== Homo sapiens CMTM4, CKLF-like MARVEL transmembrane domain-containing protein 4 [Q8IZR5] ==

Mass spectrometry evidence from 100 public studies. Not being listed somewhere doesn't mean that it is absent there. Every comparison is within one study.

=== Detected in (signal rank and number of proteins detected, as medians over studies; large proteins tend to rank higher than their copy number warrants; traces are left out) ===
- KM12C cells: no. 1600 of 6800 (1 study)
- perirhinal cortex: no. 1400 of 4900 (1 study)
- KM12SM cells: no. 1800 of 6700 (1 study)
- pheochromocytoma cells: no. 1300 of 3600 (1 study)
- colon goblet cells: no. 1900 of 6800 (1 study)
- CA1 region of hippocampus: no. 1700 of 5300 (1 study)
- EBC-1 cells: no. 2000 of 7100 (1 study)
- jejunal enteroids: no. 2000 of 6700 (1 study)
- entorhinal cortex: no. 1900 of 4800 (1 study)
- hippocampus: no. 1900 of 4700 (2 studies, 1600 to 2200)
- colon organoids: no. 2400 of 7500 (1 study)
- cerebral cortex: no. 2200 of 6100 (2 studies, 1300 to 3200)
- trophectoderm-like cells: no. 2700 of 8600 (1 study)
- temporal cortex: no. 2200 of 4800 (2 studies, 1800 to 2600)
- SW620 cells: no. 2700 of 6800 (1 study)
- kidney tubules: no. 2700 of 5000 (1 study)
- telencephalic organoids: no. 3000 of 5900 (1 study)
- nasal epithelium ALI culture (Homo sapiens with Severe acute respiratory syndrome coronavirus 2): no. 2600 of 4300 (1 study)
- cerebellum: no. 2400 of 3700 (1 study)
- SW1463 cells: no. 3800 of 8600 (1 study)
- nasal epithelium ALI culture: no. 2700 of 4300 (1 study)
- transplanted colon organoids: no. 2800 of 4700 (1 study)
- prefrontal cortex: no. 3800 of 8500 (1 study)
- rectal cancer: no. 2600 of 4000 (1 study)
- kidney: no. 2800 of 4500 (1 study)
- LS174T cells: no. 3300 of 6000 (1 study)
- brain: no. 3300 of 5700 (2 studies, 3100 to 3400)
- HEK293 cells: no. 3700 of 7100 (8 studies, middle half 2800 to 4300)
- 22Rv1 cells: no. 3500 of 6100 (2 studies, 3000 to 3900)
- MCF-7 cells: no. 3800 of 7300 (2 studies, 3700 to 4000)
- H441 cells: no. 3300 of 5300 (2 studies, 1400 to 5100)
- iPSC-derived cardioids: no. 3100 of 4600 (1 study)
- pancreas: no. 3700 of 6300 (2 studies, 3400 to 4000)
- intestinal organoid monolayers (Homo sapiens with microbial community): no. 3700 of 6300 (1 study)
- LS180 cells: no. 4900 of 11000 (1 study)
- exocrine pancreas: no. 3600 of 5800 (2 studies, 2800 to 4500)
- VCaP cells: no. 3800 of 6300 (2 studies, 3800 to 3900)
- HT-29 cells: no. 4700 of 9400 (2 studies, 4100 to 5400)
- T-REx-293 cells: no. 4600 of 8900 (1 study)
- KM12L4a cells: no. 3700 of 5600 (1 study)
- SK-N-BE(2) cells: no. 4300 of 7600 (1 study)
- hepatocytes: no. 3600 of 5200 (1 study)
- HCT116 cells: no. 4300 of 7400 (3 studies, 4300 to 5100)
- ovarian tumor: no. 4100 of 6400 (1 study)
- NCI-H2030 cells: no. 4100 of 6200 (1 study)
- HepG2 cells: no. 4700 of 8200 (3 studies, 3300 to 6600)
- A549-ACE2 cells (Homo sapiens with Severe acute respiratory syndrome coronavirus 2): no. 4100 of 6300 (1 study)
- PSN1 cells: no. 4900 of 8900 (1 study)
- A549-ACE2 cells: no. 4300 of 6300 (1 study)
- patient-derived tumoroids: no. 4400 of 6600 (1 study)
- HAP1 cells: no. 5100 of 8400 (3 studies, 5000 to 5900)
- A549 cells: no. 5100 of 8400 (2 studies, 3900 to 6400)
- prostate cancer cells: no. 5500 of 9600 (1 study)
- DLD-1 cells: no. 5300 of 8900 (3 studies, 4500 to 6100)
- MIA PaCa-2 cells: no. 5300 of 8600 (1 study)
- iPSC-derived astrocytes (Homo sapiens with JC polyomavirus): no. 5000 of 7600 (1 study)
- pancreatic islets: no. 4800 of 6900 (1 study)
- DAOY cells: no. 4900 of 7000 (1 study)
- TT cells: no. 5300 of 8100 (1 study)
- SK-MEL-2 cells: no. 5300 of 8000 (1 study)
- placenta barrier model: no. 5000 of 7200 (1 study)
- A431 cells: no. 5400 of 7900 (1 study)
- iPSC-derived cardiomyocytes: no. 6300 of 11000 (1 study)
- SK-MEL-147 cells: no. 5500 of 8000 (1 study)
- PANC-1 cells: no. 5900 of 8600 (1 study)
- Merkel cell carcinoma xenograft tumor (Homo sapiens with Mus musculus): no. 7300 of 11000 (1 study)

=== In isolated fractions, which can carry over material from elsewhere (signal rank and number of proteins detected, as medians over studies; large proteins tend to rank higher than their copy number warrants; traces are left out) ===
- ARPE-19 cells, early endosomes: no. 470 of 2600 (1 study)

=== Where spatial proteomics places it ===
- plasma membrane: HCC827 cells, NCI-H322 cells, A549 cells

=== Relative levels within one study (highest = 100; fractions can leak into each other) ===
- HCC70 cells 100, HCC1937 cells 74, MCF7 cells 74, LCC2 cells 67, down to BT-549 cells 38
- HCC1419 cells 100, SUM149PT cells 75, BT-20 cells 57, HCC1143 cells 53, down to MDA-MB-157 cells 36
- adipocytes 100, white adipose tissue 76, stromal vascular fraction 32
- NCI-H2030 cells 100, MCF7 cells 75, SK-MEL-2 cells 53, A431 cells 44, down to K562 cells 21

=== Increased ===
- 22Rv1 prostate cancer cells vs benign RWPE-1 cells, both in MEM, in human 22Rv1 prostate cancer cells vs human RWPE-1 benign prostate epithelial cells: 2.5-fold (n=3)
- cortical organoids (IDMA medium) vs undifferentiated iPSCs, in 10-week cortical organoids differentiated from human induced pluripotent stem cells vs human induced pluripotent stem cells (UCLiOO017-A-1 line): quantified only in IDMA organoid (n=3)
- HNF4A DNA-binding domain deletion vs wild type, at day 9, in hepatic progenitor cells (day 9 of differentiation) derived from human embryonic stem cells: quantified only in Day 9 DBD mutant (n=4)
- Ngn2-induced neurons (18 days) vs hiPSCs, in human hiPSC-derived Ngn2-induced neurons vs human hiPSCs: 4-fold (n=2)
- day 17 of differentiation vs day 0, in human induced pluripotent stem cells differentiated into keratinocytes in culture: 1.7-fold (n=5)
- day 4 of differentiation vs day 0 iPSCs, in human Ff-I01 iPSCs differentiated into hepatocyte-like cells in 2D culture: 2.4-fold (n=2)
- day 7 of differentiation vs day 0 iPSCs, in human Ff-I01 iPSCs differentiated into hepatocyte-like cells in 2D culture: 4.1-fold (n=3)
- day 9 of differentiation vs day 0 iPSCs, in human Ff-I01 iPSCs differentiated into hepatocyte-like cells in 2D culture: 5.1-fold (n=3)
- day 11 of differentiation vs day 0 iPSCs, in human Ff-I01 iPSCs differentiated into hepatocyte-like cells in 2D culture: 5.8-fold (n=3); this study has 3 more such comparisons
- LNCaP prostate cancer cells vs benign RWPE-1 cells, both in MEM, in human LNCaP prostate cancer cells vs human RWPE-1 benign prostate epithelial cells: 2.6-fold (n=3)
- differentiated vs undifferentiated, wild type, in human SH-SY5Y neuroblastoma cells: 2-fold (n=3)
- hypoxia vs normoxia, both at pH 7.4, in human SW1222 colorectal cancer cells: 4-fold (n=3)
- SW620 vs SW480 cells, in human SW620 colorectal adenocarcinoma cells vs human SW480 colorectal adenocarcinoma cells: 1.8-fold (n=3)
- aging vs control, in human WI-38 fibroblast cells: 1.9-fold

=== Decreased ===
- ancestral SARS-CoV-2 (7 days) vs UV-inactivated ancestral virus, in human Calu-3 lung adenocarcinoma cells: 1.6-fold (n=3)
- ancestral SARS-CoV-2 (7 days) vs not infected, in human Calu-3 lung adenocarcinoma cells: 1.9-fold (n=3)
- alpha variant SARS-CoV-2 (7 days) vs not infected, in human Calu-3 lung adenocarcinoma cells: 1.9-fold (n=3)
- COX6B1 knockout vs wild type, in human HEK293 cells: 1.8-fold (n=3)
- squamous cell carcinoma vs adenocarcinoma, in early-stage non-small cell lung cancer tumours: 1.4-fold (n=32)
- 48 h after enzymatic dissociation vs undissociated monolayer, in human induced pluripotent stem cell-derived retinal pigment epithelium monolayers: 1.5-fold (n=3)
- palbociclib alone (enlarged) vs palbociclib plus Torin1 for 6 days, in human RPE1 cells arrested in G1 with palbociclib: 1.6-fold (n=3)
- enlarged cells vs contact-inhibited cells, both in palbociclib for 6 days, in human RPE1 cells arrested in G1 with palbociclib: 2.2-fold (n=3)
- temozolomide for 6 days vs untreated, in human U251 glioblastoma cells under continuous temozolomide treatment: 1.9-fold (n=5)

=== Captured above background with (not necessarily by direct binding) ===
- FLAG-ACAD11 pull-down vs empty vector control pull-down, in anti-FLAG pull-downs from human HEK293 cells: 6.9-fold (n=5)
- with hydroxylamine vs without hydroxylamine, in acyl-biotin exchange pull-downs from human HEK293T cells: quantified only in with hydroxylamine (n=2)
- alk-16 labelling vs DMSO, both hydroxylamine eluted, in click chemistry streptavidin pull-downs (hydroxylamine eluted) from human HEK293T cells: quantified only in alk-16 (n=3)
- PLD3-FLAG pull-down vs untagged PLD3 control, in anti-FLAG pull-downs from human HEK293T cells co-expressing PLD3 and FICD: quantified only in PLD3-FLAG bait (n=3)

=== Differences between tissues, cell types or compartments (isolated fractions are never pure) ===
- primary adipocytes vs stromal vascular fraction, in Homo sapiens: 3.1-fold higher (n=7)
- density fraction 7 (mitochondria-enriched EVs) vs fraction 4 (endo-lysosomal-enriched EVs), in extracellular vesicles isolated by density gradient from postmortem brain tissue of individuals with Alzheimer's disease: 1.9-fold lower (n=8)
- nucleus vs cytosol, in human neural stem cells: 1.9-fold higher (n=4)

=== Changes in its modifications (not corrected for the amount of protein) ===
- S183 phosphorylation (Q8IZR5): DYRK1A(WT)-SFB overexpression vs parental, in human RPE-1 retinal pigment epithelial cells: 1.4-fold higher (n=4)
- S183 phosphorylation (Q8IZR5): kinase-dead DYRK1A(K188R)-SFB vs wild-type DYRK1A-SFB overexpression, in human RPE-1 retinal pigment epithelial cells: 1.5-fold lower (n=4)
- S194 phosphorylation (Q8IZR5): 10% serum (10 min) vs untreated, in human HaCaT cells: 220-fold higher (n=4)
- S194 phosphorylation (Q8IZR5): 14H SGK inhibitor vs DMSO, both with IGF1, in human HEK293 cells: 1.6-fold lower (n=3)
- S194 phosphorylation (Q8IZR5): glucagon vs vehicle, in human hepatocellular carcinoma cells, phosphopeptide-enriched: quantified only in glucagon (n=4)
- S194 and/or S199 phosphorylation (Q8IZR5): 2 µM rosiglitazone vs solvent control, in differentiated human SGBS adipocytes at day 12: 2.1-fold lower (n=4)
- S194 and/or S199 phosphorylation (Q8IZR5): differentiated adipocytes (solvent) vs preadipocytes, in differentiated human SGBS adipocytes at day 12 vs human SGBS preadipocytes: 4.5-fold higher (n=4)